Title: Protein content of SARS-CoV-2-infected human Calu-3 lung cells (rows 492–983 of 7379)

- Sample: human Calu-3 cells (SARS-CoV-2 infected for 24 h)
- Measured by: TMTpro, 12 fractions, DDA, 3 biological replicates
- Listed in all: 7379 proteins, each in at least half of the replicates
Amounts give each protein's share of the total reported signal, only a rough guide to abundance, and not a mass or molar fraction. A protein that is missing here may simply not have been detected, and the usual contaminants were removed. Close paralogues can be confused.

Rank,Gene name,Protein,Amount (%)
492,MAPRE1,Microtubule-associated protein RP/EB family member 1,0.043
493,MCM7,DNA replication licensing factor MCM7,0.043
494,DPP4,Dipeptidyl peptidase 4,0.043
495,NOP2,28S rRNA (cytosine(4447)-C(5))-methyltransferase,0.043
496,MYL12B,Myosin regulatory light chain 12B,0.043
497,CRYZ,Quinone oxidoreductase,0.043
498,CYB5R3,NADH-cytochrome b5 reductase 3,0.043
499,HMGB2,High mobility group protein B2,0.042
500,RPSA,Small ribosomal subunit protein uS2,0.042
501,RPS8,Small ribosomal subunit protein eS8,0.042
502,RPL14,Large ribosomal subunit protein eL14,0.042
503,IDH3A,"Isocitrate dehydrogenase [NAD] subunit alpha, mitochondrial",0.042
504,FDFT1,Squalene synthase,0.042
505,RPL35A,Large ribosomal subunit protein eL33,0.042
506,DDX27,Probable ATP-dependent RNA helicase DDX27,0.042
507,ELAVL1,ELAV-like protein 1,0.042
508,MYBBP1A,Myb-binding protein 1A,0.042
509,SUCLG2,"Succinate--CoA ligase [GDP-forming] subunit beta, mitochondrial",0.042
510,POR,NADPH--cytochrome P450 reductase,0.042
511,RPL30,Large ribosomal subunit protein eL30,0.042
512,PSMC1,26S proteasome regulatory subunit 4,0.042
513,RAD50,DNA repair protein RAD50,0.042
514,HNRNPH1,Heterogeneous nuclear ribonucleoprotein H,0.042
515,SPCS2,Signal peptidase complex subunit 2,0.042
516,TARS1,"Threonine--tRNA ligase 1, cytoplasmic",0.042
517,ACAT2,"Acetyl-CoA acetyltransferase, cytosolic",0.042
518,PSMC4,26S proteasome regulatory subunit 6B,0.042
519,PPA2,"Inorganic pyrophosphatase 2, mitochondrial",0.041
520,ERGIC1,Endoplasmic reticulum-Golgi intermediate compartment protein 1,0.041
521,SERBP1,SERPINE1 mRNA-binding protein 1,0.041
522,DDX46,Probable ATP-dependent RNA helicase DDX46,0.041
523,HSD17B10,3-hydroxyacyl-CoA dehydrogenase type-2,0.041
524,RPL24,Large ribosomal subunit protein eL24,0.041
525,SLC25A1,"Tricarboxylate transport protein, mitochondrial",0.041
526,IDH1,Isocitrate dehydrogenase [NADP] cytoplasmic,0.041
527,GSS,Glutathione synthetase,0.041
528,PLS3,Plastin-3,0.041
529,NSF,Vesicle-fusing ATPase,0.041
530,ARHGDIA,Rho GDP-dissociation inhibitor 1,0.041
531,TRA2B,Transformer-2 protein homolog beta,0.041
532,HNRNPDL,Heterogeneous nuclear ribonucleoprotein D-like,0.041
533,TBRG4,FAST kinase domain-containing protein 4,0.041
534,MANF,Mesencephalic astrocyte-derived neurotrophic factor,0.041
535,MYO1B,Unconventional myosin-Ib,0.04
536,DHCR24,Delta(24)-sterol reductase,0.04
537,CKAP5,Cytoskeleton-associated protein 5,0.04
538,RPL21,Large ribosomal subunit protein eL21,0.04
539,ADH5,Alcohol dehydrogenase class-3,0.04
540,S100A6,Protein S100-A6,0.04
541,ALDH9A1,4-trimethylaminobutyraldehyde dehydrogenase,0.04
542,ANP32A,Acidic leucine-rich nuclear phosphoprotein 32 family member A,0.04
543,RPL19,Large ribosomal subunit protein eL19,0.04
544,PSMC2,26S proteasome regulatory subunit 7,0.04
545,SAE1,SUMO-activating enzyme subunit 1,0.04
546,EIF3C,Eukaryotic translation initiation factor 3 subunit C,0.04
547,G3BP1,Ras GTPase-activating protein-binding protein 1,0.04
548,VIL1,Villin-1,0.04
549,THEM6,Protein THEM6,0.039
550,PKP2,Plakophilin-2,0.039
551,LGALS1,Galectin-1,0.039
552,USP7,Ubiquitin carboxyl-terminal hydrolase 7,0.039
553,PSMC3,26S proteasome regulatory subunit 6A,0.039
554,DLD,"Dihydrolipoyl dehydrogenase, mitochondrial",0.039
555,RCC2,Protein RCC2,0.039
556,DLST,"Dihydrolipoyllysine-residue succinyltransferase component of 2-oxoglutarate dehydrogenase complex, mitochondrial",0.039
557,FARSB,Phenylalanine--tRNA ligase beta subunit,0.039
558,SSRP1,FACT complex subunit SSRP1,0.039
559,MCM2,DNA replication licensing factor MCM2,0.039
560,OPA1,"Dynamin-like GTPase OPA1, mitochondrial",0.039
561,DBN1,Drebrin,0.039
562,MYO1C,Unconventional myosin-Ic,0.039
563,ERLIN2,Erlin-2,0.039
564,PDHA1,"Pyruvate dehydrogenase E1 component subunit alpha, somatic form, mitochondrial",0.039
565,SF3A3,Splicing factor 3A subunit 3,0.039
566,CDC37,Hsp90 co-chaperone Cdc37,0.038
567,SET,Protein SET,0.038
568,SMARCA5,SWI/SNF-related matrix-associated actin-dependent regulator of chromatin subfamily A member 5,0.038
569,UGDH,UDP-glucose 6-dehydrogenase,0.038
570,HMGCS1,"Hydroxymethylglutaryl-CoA synthase, cytoplasmic",0.038
571,TMED7,Transmembrane emp24 domain-containing protein 7,0.038
572,EIF2S1,Eukaryotic translation initiation factor 2 subunit 1,0.038
573,EIF3L,Eukaryotic translation initiation factor 3 subunit L,0.038
574,PSMD13,26S proteasome non-ATPase regulatory subunit 13,0.038
575,HNRNPH3,Heterogeneous nuclear ribonucleoprotein H3,0.038
576,RECQL,ATP-dependent DNA helicase Q1,0.038
577,GLO1,Lactoylglutathione lyase,0.038
578,TMX1,Thioredoxin-related transmembrane protein 1,0.038
579,DIAPH1,Protein diaphanous homolog 1,0.038
580,CNP,"2',3'-cyclic-nucleotide 3'-phosphodiesterase",0.038
581,PDCD11,Protein RRP5 homolog,0.037
582,CSDE1,Cold shock domain-containing protein E1,0.037
583,PRDX2,Peroxiredoxin-2,0.037
584,STAU1,Double-stranded RNA-binding protein Staufen homolog 1,0.037
585,CDC5L,Cell division cycle 5-like protein,0.037
586,EEA1,Early endosome antigen 1,0.037
587,RBM25,RNA-binding protein 25,0.037
588,CAPRIN1,Caprin-1,0.037
589,CAT,Catalase,0.037
590,EIF4G2,Eukaryotic translation initiation factor 4 gamma 2,0.037
591,GTPBP4,GTP-binding protein 4,0.037
592,GART,Trifunctional purine biosynthetic protein adenosine-3,0.037
593,PSMA2,Proteasome subunit alpha type-2,0.037
594,SLC25A13,"Electrogenic aspartate/glutamate antiporter SLC25A13, mitochondrial",0.037
595,PSMA6,Proteasome subunit alpha type-6,0.037
596,RPL11,Large ribosomal subunit protein uL5,0.036
597,HK2,Hexokinase-2,0.036
598,DNAJC8,DnaJ homolog subfamily C member 8,0.036
599,PRPF6,Pre-mRNA-processing factor 6,0.036
600,MESD,LRP chaperone MESD,0.036
601,PPM1G,Protein phosphatase 1G,0.036
602,DNAJA2,DnaJ homolog subfamily A member 2,0.036
603,API5,Apoptosis inhibitor 5,0.036
604,SRRT,Serrate RNA effector molecule homolog,0.036
605,NUP98,Nuclear pore complex protein Nup98-Nup96,0.036
606,ME2,"NAD-dependent malic enzyme, mitochondrial",0.036
607,MYDGF,Myeloid-derived growth factor,0.036
608,MYO1D,Unconventional myosin-Id,0.036
609,SUPT5H,Transcription elongation factor SPT5,0.036
610,FLOT1,Flotillin-1,0.036
611,PSMA1,Proteasome subunit alpha type-1,0.036
612,ACIN1,Apoptotic chromatin condensation inducer in the nucleus,0.035
613,RPS15A,Small ribosomal subunit protein uS8,0.035
614,PGRMC1,Membrane-associated progesterone receptor component 1,0.035
615,SARNP,SAP domain-containing ribonucleoprotein,0.035
616,OGDH,2-oxoglutarate dehydrogenase complex component E1,0.035
617,LARS1,"Leucine--tRNA ligase, cytoplasmic",0.035
618,NLN,"Neurolysin, mitochondrial",0.035
619,PGM1,Phosphoglucomutase-1,0.035
620,VASP,Vasodilator-stimulated phosphoprotein,0.035
621,PICALM,Phosphatidylinositol-binding clathrin assembly protein,0.035
622,DDX18,ATP-dependent RNA helicase DDX18,0.035
623,AHNAK2,Protein AHNAK2,0.035
624,HTATIP2,Protein HTATIP2,0.035
625,ATP6V1A,V-type proton ATPase catalytic subunit A,0.035
626,KIF5B,Kinesin-1 heavy chain,0.035
627,KHDRBS1,"KH domain-containing, RNA-binding, signal transduction-associated protein 1",0.034
628,SDF4,45 kDa calcium-binding protein,0.034
629,EIF3I,Eukaryotic translation initiation factor 3 subunit I,0.034
630,DKC1,H/ACA ribonucleoprotein complex subunit DKC1,0.034
631,SCARB2,Lysosome membrane protein 2,0.034
632,PSMD6,26S proteasome non-ATPase regulatory subunit 6,0.034
633,CBX3,Chromobox protein homolog 3,0.034
634,LMO7,LIM domain only protein 7,0.034
635,AHSA1,Activator of 90 kDa heat shock protein ATPase homolog 1,0.034
636,HMOX2,Heme oxygenase 2,0.034
637,NIPSNAP1,Protein NipSnap homolog 1,0.034
638,TMED2,Transmembrane emp24 domain-containing protein 2,0.034
639,CAPN2,Calpain-2 catalytic subunit,0.034
640,APEX1,DNA repair nuclease/redox regulator APEX1,0.034
641,PSMC5,26S proteasome regulatory subunit 8,0.034
642,CAPZB,F-actin-capping protein subunit beta,0.034
643,ACTL6A,Actin-like protein 6A,0.034
644,ABCD3,ATP-binding cassette sub-family D member 3,0.034
645,DECR1,"2,4-dienoyl-CoA reductase [(3E)-enoyl-CoA-producing], mitochondrial",0.034
646,MSH6,DNA mismatch repair protein Msh6,0.034
647,YWHAH,14-3-3 protein eta,0.034
648,AK2,"Adenylate kinase 2, mitochondrial",0.033
649,CTSB,Cathepsin B,0.033
650,DNAJA1,DnaJ homolog subfamily A member 1,0.033
651,RPL13,Large ribosomal subunit protein eL13,0.033
652,SRSF9,Serine/arginine-rich splicing factor 9,0.033
653,AP1B1,AP-1 complex subunit beta-1,0.033
654,RAB14,Ras-related protein Rab-14,0.033
655,AIMP1,Aminoacyl tRNA synthase complex-interacting multifunctional protein 1,0.033
656,MARS1,"Methionine--tRNA ligase, cytoplasmic",0.033
657,SFXN1,Sideroflexin-1,0.033
658,CNDP2,Cytosolic non-specific dipeptidase,0.033
659,RALA,Ras-related protein Ral-A,0.033
660,EPCAM,Epithelial cell adhesion molecule,0.033
661,HSD17B11,Estradiol 17-beta-dehydrogenase 11,0.033
662,SERPINA3,Alpha-1-antichymotrypsin,0.033
663,FXR1,RNA-binding protein FXR1,0.033
664,EWSR1,RNA-binding protein EWS,0.032
665,CCDC6,Coiled-coil domain-containing protein 6,0.032
666,PRPF40A,Pre-mRNA-processing factor 40 homolog A,0.032
667,RPL27,Large ribosomal subunit protein eL27,0.032
668,MIEN1,Migration and invasion enhancer 1,0.032
669,EIF2S2,Eukaryotic translation initiation factor 2 subunit 2,0.032
670,HACD3,Very-long-chain (3R)-3-hydroxyacyl-CoA dehydratase 3,0.032
671,RPS14,Small ribosomal subunit protein uS11,0.032
672,COMT,Catechol O-methyltransferase,0.032
673,GOLGB1,Golgin subfamily B member 1,0.032
674,IPO7,Importin-7,0.032
675,CCDC47,PAT complex subunit CCDC47,0.032
676,APMAP,Adipocyte plasma membrane-associated protein,0.032
677,IGF2BP3,Insulin-like growth factor 2 mRNA-binding protein 3,0.032
678,OAT,"Ornithine aminotransferase, mitochondrial",0.032
679,RPL32,Large ribosomal subunit protein eL32,0.032
680,NSUN2,RNA cytosine C(5)-methyltransferase NSUN2,0.032
681,ANXA6,Annexin A6,0.032
682,TMED9,Transmembrane emp24 domain-containing protein 9,0.032
683,DBI,Acyl-CoA-binding protein,0.032
684,USO1,General vesicular transport factor p115,0.032
685,STMN1,Stathmin,0.031
686,TPD52L2,Tumor protein D54,0.031
687,NHERF1,Na(+)/H(+) exchange regulatory cofactor NHE-RF1,0.031
688,CAPG,Macrophage-capping protein,0.031
689,PYGL,"Glycogen phosphorylase, liver form",0.031
690,FAM3C,Protein FAM3C,0.031
691,AP1G1,AP-1 complex subunit gamma-1,0.031
692,PEBP1,Phosphatidylethanolamine-binding protein 1,0.031
693,AP2A1,AP-2 complex subunit alpha-1,0.031
694,SRPRA,Signal recognition particle receptor subunit alpha,0.031
695,RPS18,Small ribosomal subunit protein uS13,0.031
696,NOP58,Nucleolar protein 58,0.031
697,MOGS,Mannosyl-oligosaccharide glucosidase,0.031
698,PRDX5,"Peroxiredoxin-5, mitochondrial",0.031
699,STOML2,"Stomatin-like protein 2, mitochondrial",0.031
700,PTPN1,Tyrosine-protein phosphatase non-receptor type 1,0.031
701,UPF1,Regulator of nonsense transcripts 1,0.031
702,ATP5PB,"ATP synthase peripheral stalk subunit b, mitochondrial",0.031
703,MTREX,Exosome RNA helicase MTR4,0.031
704,YWHAB,14-3-3 protein beta/alpha,0.031
705,GLG1,Golgi apparatus protein 1,0.03
706,PSIP1,PC4 and SFRS1-interacting protein,0.03
707,PSME3,Proteasome activator complex subunit 3,0.03
708,USP5,Ubiquitin carboxyl-terminal hydrolase 5,0.03
709,CYB5B,Cytochrome b5 type B,0.03
710,DPYSL2,Dihydropyrimidinase-related protein 2,0.03
711,UBA2,SUMO-activating enzyme subunit 2,0.03
712,CYC1,"Cytochrome c1, heme protein, mitochondrial",0.03
713,CNN2,Calponin-2,0.03
714,PDLIM1,PDZ and LIM domain protein 1,0.03
715,COX4I1,"Cytochrome c oxidase subunit 4 isoform 1, mitochondrial",0.03
716,ATP5F1EP2,"ATP synthase subunit epsilon-like protein, mitochondrial",0.03
717,SPCS1,Signal peptidase complex subunit 1,0.03
718,SMC4,Structural maintenance of chromosomes protein 4,0.03
719,FLOT2,Flotillin-2,0.03
720,COX5A,"Cytochrome c oxidase subunit 5A, mitochondrial",0.03
721,RPS5,Small ribosomal subunit protein uS7,0.03
722,RPL35,Large ribosomal subunit protein uL29,0.03
723,PES1,Pescadillo homolog,0.03
724,THRAP3,Thyroid hormone receptor-associated protein 3,0.03
725,RPS27A,Ubiquitin-ribosomal protein eS31 fusion protein,0.03
726,ITGA6,Integrin alpha-6,0.03
727,CPNE3,Copine-3,0.03
728,MYH10,Myosin-10,0.03
729,RPL18A,Large ribosomal subunit protein eL20,0.03
730,HM13,Signal peptide peptidase,0.03
731,FUBP3,Far upstream element-binding protein 3,0.03
732,DNM1L,Dynamin-1-like protein,0.03
733,RPL31,Large ribosomal subunit protein eL31,0.03
734,SRPRB,Signal recognition particle receptor subunit beta,0.03
735,ITGA3,Integrin alpha-3,0.03
736,ANXA7,Annexin A7,0.029
737,SART3,"Spliceosome associated factor 3, U4/U6 recycling protein",0.029
738,NDUFS1,"NADH-ubiquinone oxidoreductase 75 kDa subunit, mitochondrial",0.029
739,SRP72,Signal recognition particle subunit SRP72,0.029
740,PGAM1,Phosphoglycerate mutase 1,0.029
741,SNRNP70,U1 small nuclear ribonucleoprotein 70 kDa,0.029
742,VAT1,Synaptic vesicle membrane protein VAT-1 homolog,0.029
743,IARS1,"Isoleucine--tRNA ligase, cytoplasmic",0.029
744,CPSF6,Cleavage and polyadenylation specificity factor subunit 6,0.029
745,MCU,"Calcium uniporter protein, mitochondrial",0.029
746,MGST3,"Glutathione S-transferase 3, mitochondrial",0.029
747,PSME2,Proteasome activator complex subunit 2,0.029
748,RDH11,Retinol dehydrogenase 11,0.029
749,TXN,Thioredoxin,0.029
750,PCBP1,Poly(rC)-binding protein 1,0.029
751,DNAJB11,DnaJ homolog subfamily B member 11,0.029
752,AFDN,Afadin,0.029
753,HEATR1,HEAT repeat-containing protein 1,0.029
754,GLS,"Glutaminase kidney isoform, mitochondrial",0.029
755,SUCLA2,"Succinate--CoA ligase [ADP-forming] subunit beta, mitochondrial",0.029
756,EIF5B,Eukaryotic translation initiation factor 5B,0.029
757,SBDS,Ribosome maturation protein SBDS,0.028
758,SRSF7,Serine/arginine-rich splicing factor 7,0.028
759,FDPS,Farnesyl pyrophosphate synthase,0.028
760,TJP1,Tight junction protein 1,0.028
761,PSMB1,Proteasome subunit beta type-1,0.028
762,PHGDH,D-3-phosphoglycerate dehydrogenase,0.028
763,TRMT10C,tRNA methyltransferase 10 homolog C,0.028
764,TJP2,Tight junction protein 2,0.028
765,CLINT1,Clathrin interactor 1,0.028
766,RPS12,Small ribosomal subunit protein eS12,0.028
767,PCYOX1,Prenylcysteine oxidase 1,0.028
768,RPS10,Small ribosomal subunit protein eS10,0.028
769,WARS1,"Tryptophan--tRNA ligase, cytoplasmic",0.028
770,TUBA4A,Tubulin alpha-4A chain,0.028
771,RRP12,RRP12-like protein,0.028
772,PNN,Pinin,0.028
773,HEXA,Beta-hexosaminidase subunit alpha,0.028
774,LIMA1,LIM domain and actin-binding protein 1,0.028
775,LEMD2,LEM domain-containing protein 2,0.028
776,PKP3,Plakophilin-3,0.028
777,MSH2,DNA mismatch repair protein Msh2,0.028
778,BUB3,Mitotic checkpoint protein BUB3,0.028
779,HP1BP3,Heterochromatin protein 1-binding protein 3,0.028
780,GORASP2,Golgi reassembly-stacking protein 2,0.028
781,GSTM3,Glutathione S-transferase Mu 3,0.028
782,EHHADH,Peroxisomal bifunctional enzyme,0.027
783,SPATS2L,SPATS2-like protein,0.027
784,PYCR1,"Pyrroline-5-carboxylate reductase 1, mitochondrial",0.027
785,MISP,Mitotic interactor and substrate of PLK1,0.027
786,FLII,Protein flightless-1 homolog,0.027
787,NIPSNAP2,Protein NipSnap homolog 2,0.027
788,RAB5C,Ras-related protein Rab-5C,0.027
789,PSMA4,Proteasome subunit alpha type-4,0.027
790,SAFB,Scaffold attachment factor B1,0.027
791,NUCKS1,Nuclear ubiquitous casein and cyclin-dependent kinase substrate 1,0.027
792,CD2AP,CD2-associated protein,0.027
793,ITGB4,Integrin beta-4,0.027
794,LAMB1,Laminin subunit beta-1,0.027
795,IGF2BP2,Insulin-like growth factor 2 mRNA-binding protein 2,0.027
796,SNRPG,Small nuclear ribonucleoprotein G,0.027
797,TSFM,"Elongation factor Ts, mitochondrial",0.027
798,CDV3,Protein CDV3 homolog,0.027
799,ESYT2,Extended synaptotagmin-2,0.027
800,CORO1B,Coronin-1B,0.027
801,ANP32B,Acidic leucine-rich nuclear phosphoprotein 32 family member B,0.027
802,ERP44,Endoplasmic reticulum resident protein 44,0.027
803,TMEM43,Transmembrane protein 43,0.026
804,WDR12,Ribosome biogenesis protein WDR12,0.026
805,CHCHD3,MICOS complex subunit MIC19,0.026
806,NSDHL,"Sterol-4-alpha-carboxylate 3-dehydrogenase, decarboxylating",0.026
807,SMC2,Structural maintenance of chromosomes protein 2,0.026
808,CBR1,Carbonyl reductase [NADPH] 1,0.026
809,RPA1,Replication protein A 70 kDa DNA-binding subunit,0.026
810,POLR1A,DNA-directed RNA polymerase I subunit RPA1,0.026
811,ARPC4,Actin-related protein 2/3 complex subunit 4,0.026
812,OCIAD2,OCIA domain-containing protein 2,0.026
813,SMARCC2,SWI/SNF complex subunit SMARCC2,0.026
814,SPR,Sepiapterin reductase,0.026
815,DBNL,Drebrin-like protein,0.026
816,CTSC,Dipeptidyl peptidase 1,0.026
817,STT3B,Dolichyl-diphosphooligosaccharide--protein glycosyltransferase subunit STT3B,0.026
818,BZW2,eIF5-mimic protein 1,0.026
819,SLIRP,"SRA stem-loop-interacting RNA-binding protein, mitochondrial",0.026
820,PLIN3,Perilipin-3,0.026
821,ATP2C1,Calcium-transporting ATPase type 2C member 1,0.026
822,ARPC1B,Actin-related protein 2/3 complex subunit 1B,0.026
823,DTYMK,Thymidylate kinase,0.026
824,UTRN,Utrophin,0.026
825,YWHAG,14-3-3 protein gamma,0.026
826,GRPEL1,"GrpE protein homolog 1, mitochondrial",0.026
827,EIF4B,Eukaryotic translation initiation factor 4B,0.026
828,SPTLC1,Serine palmitoyltransferase 1,0.026
829,RPL27A,Large ribosomal subunit protein uL15,0.026
830,EIF5,Eukaryotic translation initiation factor 5,0.026
831,GSN,Gelsolin,0.026
832,DLAT,"Dihydrolipoyllysine-residue acetyltransferase component of pyruvate dehydrogenase complex, mitochondrial",0.026
833,HIP1R,Huntingtin-interacting protein 1-related protein,0.025
834,SLC25A11,Mitochondrial 2-oxoglutarate/malate carrier protein,0.025
835,PSMD12,26S proteasome non-ATPase regulatory subunit 12,0.025
836,RANBP1,Ran-specific GTPase-activating protein,0.025
837,RAB1B,Ras-related protein Rab-1B,0.025
838,RNH1,Ribonuclease inhibitor,0.025
839,SNRPD3,Small nuclear ribonucleoprotein Sm D3,0.025
840,FLNC,Filamin-C,0.025
841,PUM3,Pumilio homolog 3,0.025
842,LNPEP,Leucyl-cystinyl aminopeptidase,0.025
843,CSNK2A2,Casein kinase II subunit alpha',0.025
844,EIF3D,Eukaryotic translation initiation factor 3 subunit D,0.025
845,EIF3H,Eukaryotic translation initiation factor 3 subunit H,0.025
846,GALNT2,Polypeptide N-acetylgalactosaminyltransferase 2,0.025
847,TMOD3,Tropomodulin-3,0.025
848,PGAM5,"Serine/threonine-protein phosphatase PGAM5, mitochondrial",0.025
849,IKBIP,Inhibitor of nuclear factor kappa-B kinase-interacting protein,0.025
850,NUP210,Nuclear pore membrane glycoprotein 210,0.025
851,ABCE1,ATP-binding cassette sub-family E member 1,0.025
852,EVPL,Envoplakin,0.025
853,ABCF1,ATP-binding cassette sub-family F member 1,0.025
854,DPP3,Dipeptidyl peptidase 3,0.025
855,XPO5,Exportin-5,0.024
856,RPL37,Large ribosomal subunit protein eL37,0.024
857,SMS,Spermine synthase,0.024
858,TECR,Very-long-chain enoyl-CoA reductase,0.024
859,NT5DC1,5'-nucleotidase domain-containing protein 1,0.024
860,EIF1AX,"Eukaryotic translation initiation factor 1A, X-chromosomal",0.024
861,DNAJB1,DnaJ homolog subfamily B member 1,0.024
862,NQO1,NAD(P)H dehydrogenase [quinone] 1,0.024
863,INF2,Inverted formin-2,0.024
864,IPO5,Importin-5,0.024
865,ETF1,Eukaryotic peptide chain release factor subunit 1,0.024
866,PSMD4,26S proteasome non-ATPase regulatory subunit 4,0.024
867,PSPC1,Paraspeckle component 1,0.024
868,NUP133,Nuclear pore complex protein Nup133,0.024
869,CALB2,Calretinin,0.024
870,TCERG1,Transcription elongation regulator 1,0.024
871,AP2B1,AP-2 complex subunit beta,0.024
872,C1QBP,"Complement component 1 Q subcomponent-binding protein, mitochondrial",0.024
873,UBTF,Nucleolar transcription factor 1,0.024
874,DNAJC7,DnaJ homolog subfamily C member 7,0.024
875,SUGT1,Protein SGT1 homolog,0.024
876,MTAP,S-methyl-5'-thioadenosine phosphorylase,0.024
877,DEK,Protein DEK,0.024
878,PLXNB2,Plexin-B2,0.024
879,FUS,RNA-binding protein FUS,0.024
880,UGT1A6,UDP-glucuronosyltransferase 1A6,0.024
881,UFL1,E3 UFM1-protein ligase 1,0.024
882,ARF1,ADP-ribosylation factor 1,0.024
883,SEC31A,Protein transport protein Sec31A,0.024
884,OSBP,Oxysterol-binding protein 1,0.024
885,LCP1,Plastin-2,0.024
886,EPHX1,Epoxide hydrolase 1,0.024
887,CPSF7,Cleavage and polyadenylation specificity factor subunit 7,0.024
888,NUDT21,Cleavage and polyadenylation specificity factor subunit 5,0.024
889,DDX6,Probable ATP-dependent RNA helicase DDX6,0.024
890,GLRX3,Glutaredoxin-3,0.024
891,SAMHD1,Deoxynucleoside triphosphate triphosphohydrolase SAMHD1,0.024
892,CAPZA1,F-actin-capping protein subunit alpha-1,0.024
893,EIF2A,Eukaryotic translation initiation factor 2A,0.024
894,POLR2B,DNA-directed RNA polymerase II subunit RPB2,0.024
895,DARS2,"Aspartate--tRNA ligase, mitochondrial",0.024
896,CASK,Peripheral plasma membrane protein CASK,0.024
897,ZFR,Zinc finger RNA-binding protein,0.024
898,SUCLG1,"Succinate--CoA ligase [ADP/GDP-forming] subunit alpha, mitochondrial",0.023
899,SMU1,WD40 repeat-containing protein SMU1,0.023
900,LRRC47,Leucine-rich repeat-containing protein 47,0.023
901,PSMB4,Proteasome subunit beta type-4,0.023
902,TSN,Translin,0.023
903,EHD1,EH domain-containing protein 1,0.023
904,ASAH1,Acid ceramidase,0.023
905,TMED4,Transmembrane emp24 domain-containing protein 4,0.023
906,SDHB,"Succinate dehydrogenase [ubiquinone] iron-sulfur subunit, mitochondrial",0.023
907,ACOT9,"Acyl-coenzyme A thioesterase 9, mitochondrial",0.023
908,SNRPD1,Small nuclear ribonucleoprotein Sm D1,0.023
909,CTNNB1,Catenin beta-1,0.023
910,BCAT2,"Branched-chain-amino-acid aminotransferase, mitochondrial",0.023
911,PPID,Peptidyl-prolyl cis-trans isomerase D,0.023
912,ATXN2L,Ataxin-2-like protein,0.023
913,LETM1,Mitochondrial proton/calcium exchanger protein,0.023
914,HSDL2,Hydroxysteroid dehydrogenase-like protein 2,0.023
915,ARL6IP5,PRA1 family protein 3,0.023
916,BSG,Basigin,0.023
917,SOAT1,Sterol O-acyltransferase 1,0.023
918,NDUFV1,"NADH dehydrogenase [ubiquinone] flavoprotein 1, mitochondrial",0.023
919,GSPT1,Eukaryotic peptide chain release factor GTP-binding subunit ERF3A,0.023
920,LARP1,La-related protein 1,0.023
921,CSTF3,Cleavage stimulation factor subunit 3,0.023
922,RPS15,Small ribosomal subunit protein uS19,0.023
923,ECI1,"Enoyl-CoA delta isomerase 1, mitochondrial",0.023
924,MRPL45,Large ribosomal subunit protein mL45,0.022
925,GSTO1,Glutathione S-transferase omega-1,0.022
926,CPNE1,Copine-1,0.022
927,NUCB1,Nucleobindin-1,0.022
928,CDH1,Cadherin-1,0.022
929,PFN2,Profilin-2,0.022
930,TBCA,Tubulin-specific chaperone A,0.022
931,SEC24A,Protein transport protein Sec24A,0.022
932,PIGT,GPI-anchor transamidase component PIGT,0.022
933,RAB21,Ras-related protein Rab-21,0.022
934,U2SURP,U2 snRNP-associated SURP motif-containing protein,0.022
935,PPIF,"Peptidyl-prolyl cis-trans isomerase F, mitochondrial",0.022
936,ACOT13,Acyl-coenzyme A thioesterase 13,0.022
937,PREP,Prolyl endopeptidase,0.022
938,AIMP2,Aminoacyl tRNA synthase complex-interacting multifunctional protein 2,0.022
939,NUP214,Nuclear pore complex protein Nup214,0.022
940,PSMB2,Proteasome subunit beta type-2,0.022
941,PSMB3,Proteasome subunit beta type-3,0.022
942,CAPNS1,Calpain small subunit 1,0.022
943,RAB1A,Ras-related protein Rab-1A,0.022
944,AP3D1,AP-3 complex subunit delta-1,0.022
945,COPS2,COP9 signalosome complex subunit 2,0.022
946,COPS4,COP9 signalosome complex subunit 4,0.022
947,EML4,Echinoderm microtubule-associated protein-like 4,0.022
948,EDC4,Enhancer of mRNA-decapping protein 4,0.022
949,IGF2R,Cation-independent mannose-6-phosphate receptor,0.022
950,UBAP2L,Ubiquitin-associated protein 2-like,0.022
951,PRPF3,U4/U6 small nuclear ribonucleoprotein Prp3,0.022
952,ATP5MG,"ATP synthase F(0) complex subunit g, mitochondrial",0.022
953,UBE2N,Ubiquitin-conjugating enzyme E2 N,0.022
954,MAPK1,Mitogen-activated protein kinase 1,0.022
955,MRPL1,Large ribosomal subunit protein uL1m,0.022
956,PTGES3,Prostaglandin E synthase 3,0.022
957,LAMC1,Laminin subunit gamma-1,0.022
958,TOR1AIP1,Torsin-1A-interacting protein 1,0.022
959,COLGALT1,Procollagen galactosyltransferase 1,0.022
960,NOC2L,Nucleolar complex protein 2 homolog,0.022
961,CNOT1,CCR4-NOT transcription complex subunit 1,0.022
962,NCBP1,Nuclear cap-binding protein subunit 1,0.022
963,RAD23B,UV excision repair protein RAD23 homolog B,0.021
964,ARPC3,Actin-related protein 2/3 complex subunit 3,0.021
965,KRT19,"Keratin, type I cytoskeletal 19",0.021
966,METAP1,Methionine aminopeptidase 1,0.021
967,S100A13,Protein S100-A13,0.021
968,SNU13,NHP2-like protein 1,0.021
969,BRIX1,Ribosome biogenesis protein BRX1 homolog,0.021
970,RBM39,RNA-binding protein 39,0.021
971,LGALS3BP,Galectin-3-binding protein,0.021
972,COX6C,Cytochrome c oxidase subunit 6C,0.021
973,TIMM44,Mitochondrial import inner membrane translocase subunit TIM44,0.021
974,PDS5B,Sister chromatid cohesion protein PDS5 homolog B,0.021
975,BAG6,Large proline-rich protein BAG6,0.021
976,ADSL,Adenylosuccinate lyase,0.021
977,GLOD4,Glyoxalase domain-containing protein 4,0.021
978,IDE,Insulin-degrading enzyme,0.021
979,SUPT6H,Transcription elongation factor SPT6,0.021
980,PSMA5,Proteasome subunit alpha type-5,0.021
981,HSPB1,Heat shock protein beta-1,0.021
982,DIDO1,Death-inducer obliterator 1,0.021
983,PLS1,Plastin-1,0.021